**3-Amino-2-piperidone**

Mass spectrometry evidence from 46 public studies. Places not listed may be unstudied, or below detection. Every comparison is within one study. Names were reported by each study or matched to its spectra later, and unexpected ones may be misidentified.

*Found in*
• blood plasma (Homo sapiens) | 10 studies
• blood serum (Homo sapiens) | 7 studies
• blood serum (Mus musculus) | 3 studies
• gastrocnemius muscle (Mus musculus) | 3 studies
• skeletal muscle (Bos taurus) | 2 studies
• blood plasma (Mus musculus) | 2 studies
• cecal contents (Mus musculus) | 2 studies
• edible part (Beta vulgaris) | 1 study
• MDCK cells (Canis lupus familiaris) | 1 study
• edible part (Cicer arietinum) | 1 study
• edible part (Glycine max) | 1 study
• latex (Hevea brasiliensis) | 1 study
• blood serum (Homo sapiens with Plasmodium falciparum) | 1 study
• urine (Homo sapiens) | 1 study
• fallopian tube epithelial cells (Homo sapiens) | 1 study
• ovarian cancer cells (Homo sapiens) | 1 study
• cerebrospinal fluid (Homo sapiens) | 1 study
• T cells (Homo sapiens) | 1 study
• HEK293 cells (Homo sapiens) | 1 study
• feces (Homo sapiens) | 1 study
• IMR-90 cells (Homo sapiens) | 1 study
• edible part (Lactuca sativa) | 1 study
• blood plasma (Mus musculus with Plasmodium chabaudi) | 1 study
• cecum (Mus musculus with Escherichia coli) | 1 study
• cecum (Mus musculus) | 1 study
• cultured kidney cells (Mus musculus) | 1 study
• heart (Mus musculus) | 1 study
• colon mucosa (Mus musculus) | 1 study
• stomach contents (Mus musculus) | 1 study
• proximal small intestine contents (Mus musculus) | 1 study
• mid small intestine contents (Mus musculus) | 1 study
• distal small intestine contents (Mus musculus) | 1 study
• colon contents (Mus musculus) | 1 study
• edible part (Ocimum basilicum) | 1 study
• rumen fluid (Ovis aries) | 1 study
• cultured cells (Porphyromonas gingivalis) | 1 study
• right ventricle (Rattus norvegicus) | 1 study
• blood plasma (Rattus norvegicus) | 1 study
• feces (microbial community with Homo sapiens) | 1 study

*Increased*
• amoxicillin vs vehicle [luminal contents of the cecum of C57BL/6 mice]: 1.5x (n=6)
• ceftolozane/tazobactam 4.5 g/day vs untreated, at 47 h [culture supernatant of Pseudomonas aeruginosa CW41 in a hollow-fiber infection model]: 1.8x (n=3)
• ceftolozane/tazobactam 9 g/day vs untreated, at 47 h [culture supernatant of Pseudomonas aeruginosa CW41 in a hollow-fiber infection model]: 1.9x (n=3)
• ceftolozane/tazobactam 9 g/day vs untreated, at 143 h [culture supernatant of Pseudomonas aeruginosa CW41 in a hollow-fiber infection model]: 1.7x (n=3)
• monocrotaline with vehicle vs control [right ventricular free wall of adult male rats]: 2.7x (n=10)
• pasture-finished vs grain-finished [cooked pectoralis profundus muscle of Black Angus cattle]: 1.8x (n=18)

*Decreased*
• low-dose glucagon infusion 71 h vs before infusion [blood plasma of healthy adults with overweight or obesity]: 2.9x (n=11)
• high-dose glucagon infusion 71 h vs before infusion [blood plasma of healthy adults with overweight or obesity]: 2.9x (n=10)
• low-dose glucagon vs placebo, both at 71 h of infusion [blood plasma of healthy adults with overweight or obesity]: 3x (n=10)
• high-dose glucagon vs placebo, both at 71 h of infusion [blood plasma of healthy adults with overweight or obesity]: 2.8x (n=10)
• SC144 vs vehicle, both in monocrotaline rats [right ventricular free wall of adult male rats]: 2x (n=10)